**cbs-2 (Putative serine hydroxymethyltransferase, mitochondrial), Neurospora crassa**

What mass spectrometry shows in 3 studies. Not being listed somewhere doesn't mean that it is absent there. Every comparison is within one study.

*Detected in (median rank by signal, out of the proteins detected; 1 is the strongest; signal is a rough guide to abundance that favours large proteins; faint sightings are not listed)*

• conidia [no. 400 of 3600 (1 study)]
• cultured cells [no. 540 of 3200 (2 studies, 350 to 730)]
• mycelium [no. 910 of 3600 (1 study)]